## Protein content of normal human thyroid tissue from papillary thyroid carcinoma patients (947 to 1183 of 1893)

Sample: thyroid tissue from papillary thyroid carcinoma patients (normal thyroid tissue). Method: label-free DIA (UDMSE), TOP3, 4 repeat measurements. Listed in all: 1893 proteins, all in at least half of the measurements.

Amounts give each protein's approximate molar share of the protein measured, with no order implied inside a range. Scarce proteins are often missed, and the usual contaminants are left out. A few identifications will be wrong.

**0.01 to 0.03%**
Alanine--tRNA ligase, cytoplasmic (AARS1); Palmitoyl-protein thioesterase ABHD10, mitochondrial (ABHD10); Target of Nesh-SH3 (ABI3BP); 3-ketoacyl-CoA thiolase, peroxisomal (ACAA1); Medium-chain specific acyl-CoA dehydrogenase, mitochondrial (ACADM); ATP-citrate synthase (ACLY); Actin, alpha skeletal muscle (ACTA1); Apoptosis-inducing factor 1, mitochondrial (AIFM1).
Aminoacyl tRNA synthase complex-interacting multifunctional protein 1 (AIMP1); Aminoacyl tRNA synthase complex-interacting multifunctional protein 2 (AIMP2); Aldehyde dehydrogenase X, mitochondrial (ALDH1B1); Succinate-semialdehyde dehydrogenase, mitochondrial (ALDH5A1); Alpha-amylase 1 (AMY1A); Ankyrin-1 (ANK1); Acidic leucine-rich nuclear phosphoprotein 32 family member A (ANP32A); Acylamino-acid-releasing enzyme (APEH).
Apoptosis inhibitor 5 (API5); Coatomer subunit delta (ARCN1); ADP-ribosylation factor 1 (ARF1); Armadillo repeat-containing X-linked protein 3 (ARMCX3); Aspartyl/asparaginyl beta-hydroxylase (ASPH); Sodium/potassium-transporting ATPase subunit alpha-1 (ATP1A1); ATPase inhibitor, mitochondrial (ATP5IF1); ATP synthase peripheral stalk subunit F6, mitochondrial (ATP5PF).
V-type proton ATPase catalytic subunit A (ATP6V1A); V-type proton ATPase subunit B, brain isoform (ATP6V1B2); V-type proton ATPase subunit E 1 (ATP6V1E1); Tyrosine-protein kinase BAZ1B (BAZ1B); Biliverdin reductase A (BLVRA); Bisphosphoglycerate mutase (BPGM); 3'(2'),5'-bisphosphate nucleotidase 1 (BPNT1); Biotinidase (BTD).
Complement C1q subcomponent subunit B (C1QB); Complement component C9 (C9); Calnexin (CANX); Calcyphosin (CAPS); Caveolae-associated protein 3 (CAVIN3); Carbonyl reductase [NADPH] 3 (CBR3); Hsp90 co-chaperone Cdc37 (CDC37); MICOS complex subunit MIC19 (CHCHD3).
Charged multivesicular body protein 4b (CHMP4B); Tetranectin (CLEC3B); Clathrin light chain A (CLTA); Carboxymethylenebutenolidase homolog (CMBL); CCHC-type zinc finger nucleic acid binding protein (CNBP); Catechol O-methyltransferase (COMT); Coatomer subunit epsilon (COPE); Coatomer subunit gamma-1 (COPG1).
Cytochrome c oxidase subunit 5B, mitochondrial (COX5B); Cytochrome c oxidase subunit 7A2, mitochondrial (COX7A2); Copine-1 (CPNE1); Crk-like protein (CRKL); Lambda-crystallin homolog (CRYL1); Exportin-2 (CSE1L); Procathepsin L (CTSL); Cytochrome b5 (CYB5A).
CXXC motif containing zinc binding protein (CZIB); Drebrin-like protein (DBNL); ATP-dependent RNA helicase DDX3X (DDX3X); Probable ATP-dependent RNA helicase DDX5 (DDX5); DnaJ homolog subfamily B member 11 (DNAJB11); 5-hydroxymethyl-dUMP N-hydrolase (DNPH1); Dipeptidyl peptidase 2 (DPP7); Dynein light chain roadblock-type 1 (DYNLRB1).
116 kDa U5 small nuclear ribonucleoprotein component (EFTUD2); Eukaryotic translation initiation factor 3 subunit B (EIF3B); Eukaryotic initiation factor 4A-III (EIF4A3); Eukaryotic translation initiation factor 6 (EIF6); Elongin-C (ELOC); Echinoderm microtubule-associated protein-like 2 (EML2); Beta-enolase (ENO3); Protein 4.1 (EPB41).
Band 4.1-like protein 2 (EPB41L2); Bifunctional glutamate/proline--tRNA ligase (EPRS1); Endoplasmic reticulum resident protein 44 (ERP44); FAS-associated factor 1 (FAF1); rRNA 2'-O-methyltransferase fibrillarin (FBL); Fibulin-2 (FBLN2); Mitochondrial fission 1 protein (FIS1); Far upstream element-binding protein 1 (FUBP1).
Ras GTPase-activating protein-binding protein 1 (G3BP1); Galactose mutarotase (GALM); GDP-L-fucose synthase (GFUS); Gamma-glutamylcyclotransferase (GGCT); Glutamine synthetase (GLUL); Glucosamine-6-phosphate deaminase 1 (GNPDA1); Phospholipid hydroperoxide glutathione peroxidase GPX4 (GPX4); General transcription factor II-I (GTF2I).
Histone H1.3 (H1-3); Vigilin (HDLBP); Homogentisate 1,2-dioxygenase (HGD); HLA class I histocompatibility antigen, B alpha chain (HLA-B); Hydroxymethylglutaryl-CoA lyase, mitochondrial (HMGCL); Heterogeneous nuclear ribonucleoprotein U-like protein 1 (HNRNPUL1); Heterogeneous nuclear ribonucleoprotein U-like protein 2 (HNRNPUL2); Haptoglobin-related protein (HPR).
Hypoxanthine-guanine phosphoribosyltransferase (HPRT1); Hydroxysteroid dehydrogenase-like protein 2 (HSDL2); Heat shock protein HSP 90-alpha A2 (HSP90AA2P); Putative heat shock protein HSP 90-beta 2 (HSP90AB2P); Gamma-interferon-inducible lysosomal thiol reductase (IFI30); Immunoglobulin heavy variable 1-18 (IGHV1-18); Immunoglobulin heavy variable 1-2 (IGHV1-2); Immunoglobulin heavy variable 5-51 (IGHV5-51).
Immunoglobulin kappa variable 2-24 (IGKV2-24); Immunoglobulin kappa variable 2-30 (IGKV2-30); Ras GTPase-activating-like protein IQGAP2 (IQGAP2); Isochorismatase domain-containing protein 2 (ISOC2); IST1 homolog (IST1); Inositol 1,4,5-trisphosphate-gated calcium channel ITPR2 (ITPR2); Junction plakoglobin (JUP); Lysine--tRNA ligase (KARS1).
BTB/POZ domain-containing protein KCTD9 (KCTD9); Ragulator complex protein LAMTOR2 (LAMTOR2); LIM and senescent cell antigen-like-containing domain protein 1 (LIMS1); Low-density lipoprotein receptor-related protein 2 (LRP2); U6 snRNA-associated Sm-like protein LSm4 (LSM4); ADP-ribose glycohydrolase MACROD1 (MACROD1); Microtubule-associated protein 4 (MAP4); S-adenosylmethionine synthase isoform type-2 (MAT2A).
Methylcrotonoyl-CoA carboxylase beta chain, mitochondrial (MCCC2); Methyl-CpG-binding protein 2 (MECP2); Microsomal glutathione S-transferase 1 (MGST1); Mannose-6-phosphate isomerase (MPI); RNA-binding protein Musashi homolog 2 (MSI2); Myeloid-derived growth factor (MYDGF); Myosin-14 (MYH14); Myosin light chain kinase, smooth muscle (MYLK).
Unconventional myosin-Ib (MYO1B); Marginal zone B- and B1-cell-specific protein (MZB1); N-acetylneuraminate-9-phosphate synthase (NANS); NADH dehydrogenase [ubiquinone] 1 alpha subcomplex subunit 11 (NDUFA11); NADH dehydrogenase [ubiquinone] 1 alpha subcomplex subunit 13 (NDUFA13); NADH dehydrogenase [ubiquinone] 1 beta subcomplex subunit 10 (NDUFB10); NADH dehydrogenase [ubiquinone] 1 beta subcomplex subunit 4 (NDUFB4); NADH dehydrogenase [ubiquinone] 1 beta subcomplex subunit 9 (NDUFB9).
NADH dehydrogenase [ubiquinone] iron-sulfur protein 3, mitochondrial (NDUFS3); NADH dehydrogenase [ubiquinone] iron-sulfur protein 5 (NDUFS5); NADH dehydrogenase [ubiquinone] flavoprotein 1, mitochondrial (NDUFV1); Protein Niban 2 (NIBAN2); Omega-amidase NIT2 (NIT2); Puromycin-sensitive aminopeptidase (NPEPPS); Nebulin-related-anchoring protein (NRAP); 5'(3')-deoxyribonucleotidase, cytosolic type (NT5C).
Nuclear mitotic apparatus protein 1 (NUMA1); Polyadenylate-binding protein 1 (PABPC1); Polyadenylate-binding protein 4 (PABPC4); Poly [ADP-ribose] polymerase 1 (PARP1); Propionyl-CoA carboxylase alpha chain, mitochondrial (PCCA); Propionyl-CoA carboxylase beta chain, mitochondrial (PCCB); Phosphoenolpyruvate carboxykinase [GTP], mitochondrial (PCK2); Programmed cell death protein 6 (PDCD6).
Myomegalin (PDE4DIP); PDZ and LIM domain protein 5 (PDLIM5); Phosphoglucomutase-like protein 5 (PGM5); Phosphatidylinositol-binding clathrin assembly protein (PICALM); Phosphatidylinositol 5-phosphate 4-kinase type-2 alpha (PIP4K2A); Pyridoxal phosphate homeostasis protein (PLPBP); Peptidyl-prolyl cis-trans isomerase-like 1 (PPIL1); Periplakin (PPL).
cAMP-dependent protein kinase catalytic subunit alpha (PRKACA); Protein arginine N-methyltransferase 1 (PRMT1); Pre-mRNA-processing factor 19 (PRPF19); Ribose-phosphate pyrophosphokinase 1 (PRPS1); Protein PRRC1 (PRRC1); Peroxiredoxin-like 2A (PRXL2A); Proteasome subunit beta type-2 (PSMB2); Proteasome subunit beta type-6 (PSMB6).
Proteasome subunit beta type-8 (PSMB8); Proteasome subunit beta type-9 (PSMB9); 26S proteasome regulatory subunit 6B (PSMC4); 26S proteasome regulatory subunit 8 (PSMC5); 26S proteasome regulatory subunit 10B (PSMC6); 26S proteasome non-ATPase regulatory subunit 11 (PSMD11); Paraspeckle component 1 (PSPC1); Receptor-type tyrosine-protein phosphatase S (PTPRS).
Poly(U)-binding-splicing factor PUF60 (PUF60); Ras-related protein Rab-14 (RAB14); UV excision repair protein RAD23 homolog B (RAD23B); RNA-binding protein 14 (RBM14); Radixin (RDX); Eosinophil cationic protein (RNASE3); RNA-binding protein RO60 (RO60); Replication protein A 32 kDa subunit (RPA2).
Small ribosomal subunit protein uS14 (RPS29); Ribosome-binding protein 1 (RRBP1); Ras suppressor protein 1 (RSU1); RuvB-like 1 (RUVBL1); RuvB-like 2 (RUVBL2); Protein S100-A16 (S100A16); Serum amyloid A-4 protein (SAA4); Serine--tRNA ligase, cytoplasmic (SARS1).
Sterol carrier protein 2 (SCP2); Succinate dehydrogenase [ubiquinone] iron-sulfur subunit, mitochondrial (SDHB); Vesicle-trafficking protein SEC22b (SEC22B); Protein transport protein Sec23A (SEC23A); Septin-11 (SEPTIN11); Pigment epithelium-derived factor (SERPINF1); Splicing factor 3A subunit 3 (SF3A3); Tricarboxylate transport protein, mitochondrial (SLC25A1).
Band 3 anion transport protein (SLC4A1); U2 small nuclear ribonucleoprotein A' (SNRPA1); Small nuclear ribonucleoprotein F (SNRPF); Small nuclear ribonucleoprotein-associated protein N (SNRPN); NHP2-like protein 1 (SNU13); Sorting nexin-1 (SNX1); Sepiapterin reductase (SPR); Spectrin beta chain, erythrocytic (SPTB).
Serine/arginine-rich splicing factor 9 (SRSF9); Translocon-associated protein subunit alpha (SSR1); Stomatin-like protein 2, mitochondrial (STOML2); Succinate--CoA ligase [ADP-forming] subunit beta, mitochondrial (SUCLA2); Inactive C-alpha-formylglycine-generating enzyme 2 (SUMF2); TATA-binding protein-associated factor 2N (TAF15); TAR DNA-binding protein 43 (TARDBP); Tax1-binding protein 3 (TAX1BP3).
Transcription elongation factor A protein 1 (TCEA1); Testin (TES); Transcription factor A, mitochondrial (TFAM); Protein TFG (TFG); Transmembrane emp24 domain-containing protein 2 (TMED2); Tropomodulin-3 (TMOD3); Tenascin-X (TNXB); Torsin-1A-interacting protein 1 (TOR1AIP1).
Tumor protein D52 (TPD52); Tropomyosin alpha-3 chain (TPM3); Tropomyosin alpha-4 chain (TPM4); Tryptase alpha/beta-1 (TPSAB1); Transient receptor potential cation channel subfamily M member 6 (TRPM6); Tubulin beta-6 chain (TUBB6); UDP-glucose:glycoprotein glucosyltransferase 1 (UGGT1); Ubiquitin carboxyl-terminal hydrolase 14 (USP14).
Vacuolar protein sorting-associated protein 29 (VPS29); Vacuolar protein sorting-associated protein 35 (VPS35); Exportin-1 (XPO1); DBF4-type zinc finger-containing protein 2 (ZDBF2); Zyxin (ZYX).